Title: Proteins collected from the human infant ocular surface by membrane-filter imprinting (1 to 227 of 1595)

A membrane filter was pressed briefly against the eye surface of infants to lift off superficial cells together with the overlying tear film. The proteins were then identified and quantified by label-free mass spectrometry. The study cohort included infants exposed to Zika virus during gestation as well as unexposed infants, and this page combines the samples.

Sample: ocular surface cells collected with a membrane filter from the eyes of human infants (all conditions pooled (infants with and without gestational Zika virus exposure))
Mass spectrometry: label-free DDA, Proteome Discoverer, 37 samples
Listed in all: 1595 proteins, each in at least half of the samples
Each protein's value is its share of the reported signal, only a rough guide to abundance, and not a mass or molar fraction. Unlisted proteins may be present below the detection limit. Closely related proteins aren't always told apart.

1. Albumin (ALB) — 19%
2. Lipocalin-1 (LCN1) — 13%
3. Lactotransferrin (LTF) — 10%
4. Lysozyme C (LYZ) — 4.9%
5. Extracellular glycoprotein lacritin (LACRT) — 4.7%
6. Proline-rich protein 4 (PRR4) — 3.1%
7. Prolactin-inducible protein (PIP) — 3%
8. Mammaglobin-B (SCGB2A1) — 2.5%
9. Secretoglobin family 1D member 1 (SCGB1D1) — 1.6%
10. Zinc-alpha-2-glycoprotein (AZGP1) — 1.3%
11. Cystatin-S (CST4) — 1.2%
12. Actin, cytoplasmic 2 (ACTG1) — 1.2%
13. Annexin A1 (ANXA1) — 1%
14. Protein S100-A9 (S100A9) — 1%
15. Keratin, type II cytoskeletal 5 (KRT5) — 0.96%
16. Immunoglobulin heavy constant gamma 1 (IGHG1) — 0.91%
17. Protein S100-A8 (S100A8) — 0.83%
18. Immunoglobulin heavy constant alpha 1 (IGHA1) — 0.81%
19. Heat shock protein beta-1 (HSPB1) — 0.72%
20. Keratin, type I cytoskeletal 19 (KRT19) — 0.67%
21. Heat shock protein HSP 90-alpha (HSP90AA1) — 0.66%
22. Alpha-enolase (ENO1) — 0.65%
23. Polymeric immunoglobulin receptor (PIGR) — 0.6%
24. Mucin-5AC (MUC5AC) — 0.56%
25. Keratin, type II cytoskeletal 4 (KRT4) — 0.55%
26. Keratin, type I cytoskeletal 13 (KRT13) — 0.55%
27. Annexin A2 (ANXA2) — 0.49%
28. Immunoglobulin kappa constant (IGKC) — 0.42%
29. Peroxiredoxin-1 (PRDX1) — 0.42%
30. Opiorphin prepropeptide (OPRPN) — 0.41%
31. Complement C3 (C3) — 0.38%
32. Myosin-9 (MYH9) — 0.38%
33. Scavenger receptor cysteine-rich domain-containing protein DMBT1 (DMBT1) — 0.35%
34. Protein S100-A4 (S100A4) — 0.35%
35. Glutathione S-transferase P (GSTP1) — 0.34%
36. 14-3-3 protein zeta/delta (YWHAZ) — 0.33%
37. Leukocyte elastase inhibitor (SERPINB1) — 0.28%
38. Immunoglobulin lambda-like polypeptide 5 (IGLL5) — 0.27%
39. Gelsolin (GSN) — 0.26%
40. Heat shock 70 kDa protein 1B (HSPA1B) — 0.26%
41. Galectin-3 (LGALS3) — 0.25%
42. Protein-glutamine gamma-glutamyltransferase 2 (TGM2) — 0.25%
43. Pyruvate kinase PKM (PKM) — 0.25%
44. Haptoglobin (HP) — 0.24%
45. Elongation factor 1-alpha 1 (EEF1A1) — 0.24%
46. Myosin-14 (MYH14) — 0.23%
47. Triosephosphate isomerase (TPI1) — 0.19%
48. Alpha-actinin-4 (ACTN4) — 0.19%
49. Protein S100-A6 (S100A6) — 0.18%
50. Ezrin (EZR) — 0.18%
51. Aldehyde dehydrogenase 1A1 (ALDH1A1) — 0.17%
52. Thymosin beta-4 (TMSB4X) — 0.17%
53. Glyceraldehyde-3-phosphate dehydrogenase (GAPDH) — 0.17%
54. Profilin-1 (PFN1) — 0.17%
55. Histone H4 (H4C1) — 0.16%
56. Protein S100-A11 (S100A11) — 0.16%
57. Fructose-bisphosphate aldolase A (ALDOA) — 0.16%
58. Clusterin (CLU) — 0.15%
59. Annexin A5 (ANXA5) — 0.15%
60. Fibrinogen gamma chain (FGG) — 0.15%
61. Hemopexin (HPX) — 0.15%
62. Keratin, type I cytoskeletal 14 (KRT14) — 0.14%
63. Peroxiredoxin-5, mitochondrial (PRDX5) — 0.14%
64. Fatty acid-binding protein 5 (FABP5) — 0.14%
65. Immunoglobulin heavy constant mu (IGHM) — 0.13%
66. L-lactate dehydrogenase A chain (LDHA) — 0.13%
67. Ceruloplasmin (CP) — 0.13%
68. Histone H2B type 2-E (H2BC21) — 0.12%
69. Peptidyl-prolyl cis-trans isomerase A (PPIA) — 0.12%
70. Isoform of P02774, Vitamin D-binding protein (GC) — 0.12%
71. Thioredoxin (TXN) — 0.12%
72. Keratin, type II cytoskeletal 2 epidermal (KRT2) — 0.12%
73. Mesothelin (MSLN) — 0.12%
74. Beta-2-microglobulin (B2M) — 0.11%
75. 14-3-3 protein sigma (SFN) — 0.11%
76. Phospholipase A2, membrane associated (PLA2G2A) — 0.11%
77. Phosphoglycerate kinase 1 (PGK1) — 0.11%
78. Heat shock cognate 71 kDa protein (HSPA8) — 0.11%
79. Fibrinogen beta chain (FGB) — 0.11%
80. Methanethiol oxidase (SELENBP1) — 0.11%
81. Pancreatic adenocarcinoma up-regulated factor (ZG16B) — 0.11%
82. Immunoglobulin J chain (JCHAIN) — 0.11%
83. Alpha-1-acid glycoprotein 1 (ORM1) — 0.1%
84. 6-phosphogluconate dehydrogenase, decarboxylating (PGD) — 0.1%
85. Cystatin-B (CSTB) — 0.098%
86. Cytosol aminopeptidase (LAP3) — 0.097%
87. Fibrinogen alpha chain (FGA) — 0.097%
88. Isoform of P0C0L4, Complement C4-A (LOC100294156) — 0.097%
89. Peroxiredoxin-6 (PRDX6) — 0.096%
90. Cystatin-SN (CST1) — 0.095%
91. Cofilin-1 (CFL1) — 0.094%
92. Keratin, type II cytoskeletal 6A (KRT6A) — 0.093%
93. Calpain-1 catalytic subunit (CAPN1) — 0.09%
94. Annexin A11 (ANXA11) — 0.088%
95. Glucose-6-phosphate isomerase (GPI) — 0.085%
96. Aldo-keto reductase family 1 member A1 (AKR1A1) — 0.085%
97. Chloride intracellular channel protein 1 (CLIC1) — 0.076%
98. Lactoperoxidase (LPO) — 0.075%
99. Ribonuclease inhibitor (RNH1) — 0.075%
100. Proteasome activator complex subunit 1 (PSME1) — 0.074%
101. Thymidine phosphorylase (TYMP) — 0.073%
102. Protein S100-P (S100P) — 0.072%
103. Myosin light polypeptide 6 (MYL6) — 0.071%
104. Tubulin alpha-4A chain (TUBA4A) — 0.071%
105. Elongation factor 2 (EEF2) — 0.071%
106. All-trans-retinol dehydrogenase [NAD(+)] ADH7 (ADH7) — 0.071%
107. Tropomyosin alpha-4 chain (TPM4) — 0.07%
108. 14-3-3 protein epsilon (YWHAE) — 0.069%
109. Complement factor H (CFH) — 0.067%
110. Neutrophil gelatinase-associated lipocalin (LCN2) — 0.063%
111. Interleukin-1 receptor antagonist protein (IL1RN) — 0.063%
112. Galectin-3-binding protein (LGALS3BP) — 0.061%
113. Prelamin-A/C (LMNA) — 0.061%
114. Antithrombin-III (SERPINC1) — 0.061%
115. Transgelin-2 (TAGLN2) — 0.061%
116. Phosphatidylethanolamine-binding protein 1 (PEBP1) — 0.06%
117. Annexin A3 (ANXA3) — 0.055%
118. Parkinson disease protein 7 (PARK7) — 0.055%
119. Immunoglobulin heavy constant gamma 3 (IGHG3) — 0.054%
120. Calpain small subunit 1 (CAPNS1) — 0.053%
121. Glutathione reductase, mitochondrial (GSR) — 0.053%
122. Argininosuccinate synthase (ASS1) — 0.053%
123. DNA dC->dU-editing enzyme APOBEC-3A (APOBEC3A) — 0.053%
124. Immunoglobulin kappa variable 3-20 (IGKV3-20) — 0.053%
125. Transketolase (TKT) — 0.052%
126. Ubiquitin-like modifier-activating enzyme 1 (UBA1) — 0.052%
127. Cytosolic non-specific dipeptidase (CNDP2) — 0.051%
128. Calmodulin-1 (CALM1) — 0.05%
129. Isoform of P22392, Nucleoside diphosphate kinase (NME1-NME2) — 0.049%
130. Alcohol dehydrogenase 1C (ADH1C) — 0.049%
131. D-dopachrome decarboxylase (DDT) — 0.049%
132. Immunoglobulin heavy constant gamma 2 (IGHG2) — 0.049%
133. Keratin, type II cytoskeletal 7 (KRT7) — 0.049%
134. Peroxiredoxin-2 (PRDX2) — 0.049%
135. Ras GTPase-activating-like protein IQGAP1 (IQGAP1) — 0.048%
136. Keratin, type I cytoskeletal 9 (KRT9) — 0.047%
137. Annexin A4 (ANXA4) — 0.047%
138. Protein disulfide-isomerase A3 (PDIA3) — 0.046%
139. Keratin, type II cytoskeletal 8 (KRT8) — 0.046%
140. Immunoglobulin lambda constant 2 (IGLC2) — 0.046%
141. Rab GDP dissociation inhibitor beta (GDI2) — 0.046%
142. Histone H1.2 (H1-2) — 0.045%
143. Complement C2 (B4E1Z4) — 0.045%
144. Periplakin (PPL) — 0.045%
145. Major vault protein (MVP) — 0.044%
146. Tropomyosin alpha-3 chain (TPM3) — 0.043%
147. Transitional endoplasmic reticulum ATPase (VCP) — 0.042%
148. Proteasome activator complex subunit 2 (PSME2) — 0.041%
149. Transaldolase (TALDO1) — 0.041%
150. Phosphoglycerate mutase 1 (PGAM1) — 0.041%
151. Clathrin heavy chain 1 (CLTC) — 0.04%
152. Acyl-CoA-binding protein (DBI) — 0.04%
153. Alpha-1B-glycoprotein (A1BG) — 0.04%
154. Macrophage-capping protein (CAPG) — 0.039%
155. WD repeat-containing protein 1 (WDR1) — 0.039%
156. Basement membrane-specific heparan sulfate proteoglycan core protein (HSPG2) — 0.037%
157. Cathepsin D (CTSD) — 0.037%
158. Plastin-3 (PLS3) — 0.037%
159. UMP-CMP kinase (CMPK1) — 0.037%
160. Prosaposin (PSAP) — 0.036%
161. Vimentin (VIM) — 0.036%, detected in 36 of 37
162. Small proline-rich protein 3 (SPRR3) — 0.036%
163. Isocitrate dehydrogenase [NADP] cytoplasmic (IDH1) — 0.035%
164. Carbonyl reductase [NADPH] 1 (CBR1) — 0.035%
165. Endoplasmic reticulum chaperone BiP (HSPA5) — 0.035%
166. Glycogen phosphorylase, liver form (PYGL) — 0.034%
167. Retinaldehyde dehydrogenase 3 (ALDH1A3) — 0.034%
168. Perilipin-3 (PLIN3) — 0.034%
169. Nucleobindin-2 (NUCB2) — 0.033%
170. Serpin B5 (SERPINB5) — 0.033%
171. Calreticulin (CALR) — 0.032%
172. Anterior gradient protein 2 homolog (AGR2) — 0.032%
173. Splicing factor 3A subunit 3 (SF3A3) — 0.032%, detected in 36 of 37
174. Rho GDP-dissociation inhibitor 1 (ARHGDIA) — 0.032%
175. Malate dehydrogenase, cytoplasmic (MDH1) — 0.031%
176. Calpain-2 catalytic subunit (CAPN2) — 0.03%
177. Immunoglobulin heavy variable 4-34 (IGHV4-34) — 0.03%
178. Antileukoproteinase (SLPI) — 0.03%
179. Neuroblast differentiation-associated protein AHNAK (AHNAK) — 0.03%
180. Heat shock protein HSP 90-beta (HSP90AB1) — 0.03%
181. Vinculin (VCL) — 0.029%
182. Envoplakin (EVPL) — 0.029%
183. Suprabasin (SBSN) — 0.029%
184. Puromycin-sensitive aminopeptidase (NPEPPS) — 0.028%
185. F-actin-capping protein subunit alpha-1 (CAPZA1) — 0.028%
186. Alpha-crystallin B chain (CRYAB) — 0.028%
187. Fructose-1,6-bisphosphatase 1 (FBP1) — 0.027%
188. Programmed cell death 6-interacting protein (PDCD6IP) — 0.027%
189. Alpha-1-acid glycoprotein 2 (ORM2) — 0.026%
190. Heme-binding protein 1 (HEBP1) — 0.026%, detected in 36 of 37
191. Actin, alpha skeletal muscle (ACTA1) — 0.026%
192. Tumor-associated calcium signal transducer 2 (TACSTD2) — 0.026%
193. C4b-binding protein alpha chain (C4BPA) — 0.026%
194. Plastin-2 (LCP1) — 0.025%
195. Eukaryotic translation initiation factor 5A-1 (EIF5A) — 0.025%
196. Superoxide dismutase [Mn], mitochondrial (SOD2) — 0.024%
197. Filaggrin (FLG) — 0.024%
198. Fibronectin (FN1) — 0.024%
199. Small ribosomal subunit protein RACK1 (RACK1) — 0.024%
200. Myosin regulatory light chain 12B (MYL12B) — 0.024%
201. Glyoxalase domain-containing protein 4 (GLOD4) — 0.024%
202. Ig-like domain-containing protein (A0A0J9YY99) — 0.024%
203. T-complex protein 1 subunit theta (CCT8) — 0.023%
204. Adipogenesis regulatory factor (ADIRF) — 0.023%
205. Myeloblastin (PRTN3) — 0.023%
206. Putative lipocalin 1-like protein 1 (LCN1P1) — 0.023%
207. Actin-related protein 2/3 complex subunit 4 (ARPC4) — 0.023%
208. Plasminogen (PLG) — 0.023%
209. Dermcidin (DCD) — 0.023%
210. Calpastatin (CAST) — 0.023%
211. Calmodulin-like protein 5 (CALML5) — 0.022%
212. Ras-related protein Rab-1A (RAB1A) — 0.022%
213. Scinderin (SCIN) — 0.022%
214. Actin-related protein 3 (ACTR3) — 0.022%
215. POTE ankyrin domain family member J (POTEJ) — 0.021%
216. Protein IGHV3OR16-9 (IGHV3OR16-9) — 0.021%
217. Histone H1.5 (H1-5) — 0.021%
218. Immunoglobulin kappa variable 3D-11 (IGKV3D-11) — 0.021%
219. Nicotinamide phosphoribosyltransferase (NAMPT) — 0.021%
220. Glutathione S-transferase omega-1 (GSTO1) — 0.021%
221. Eukaryotic initiation factor 4A-I (EIF4A1) — 0.021%
222. Cathepsin B (CTSB) — 0.021%
223. Leukotriene A-4 hydrolase (LTA4H) — 0.021%
224. ATP synthase F(1) complex subunit beta, mitochondrial (ATP5F1B) — 0.02%
225. Apolipoprotein D (APOD) — 0.02%
226. Sorbitol dehydrogenase (SORD) — 0.02%
227. Sodium-dependent phosphate transport protein 2B (SLC34A2) — 0.02%

The most abundant proteins are tear-film components secreted by the lacrimal and accessory glands, including lipocalin-1, lactotransferrin, lysozyme, lacritin, proline-rich protein 4 and secretoglobins, alongside albumin and immunoglobulins that reach tears from plasma and local plasma cells. Cells of the non-keratinized conjunctival epithelium are represented by keratins 4, 13 and 19 and by the goblet-cell mucin MUC5AC. Because each sample mixes tear fluid with surface cells, abundances reflect both compartments rather than the epithelium alone. Values are each protein's percentage share of the total protein intensity, not absolute amounts.